## VHS1 – Serine/threonine-protein kinase VHS1, Saccharomyces cerevisiae

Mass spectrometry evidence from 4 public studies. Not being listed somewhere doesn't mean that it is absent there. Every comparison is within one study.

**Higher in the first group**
- Saccharomyces cerevisiae BY4741 cells | 2 h glycerol at 37°C vs glucose, wild type | 3.4-fold (n=4)

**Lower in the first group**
- W303 Saccharomyces cerevisiae cells synchronized in G1 with alpha factor and released | nocodazole mitotic arrest (90 min) vs early S-phase (30 min) after release from G1 | 1.4-fold (n=3)
- whole cells of Saccharomyces cerevisiae strain BY4741 | oleate vs glucose as carbon source | quantified only in glucose (n=4)

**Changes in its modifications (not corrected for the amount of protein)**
- S371 phosphorylation (Q03785): Saccharomyces cerevisiae wild-type cells grown in synthetic dextrose complete medium | nitrogen starvation vs exponential growth, wild type | 2.1-fold higher (n=6)
- S388 phosphorylation (Q03785): Saccharomyces cerevisiae wild-type cells grown in synthetic dextrose complete medium | nitrogen starvation vs exponential growth, wild type | 1.8-fold lower (n=6)
- S389 and/or S390 phosphorylation (Q03785): Saccharomyces cerevisiae wild-type cells grown in synthetic dextrose complete medium | nitrogen starvation vs exponential growth, wild type | 1.5-fold lower (n=6)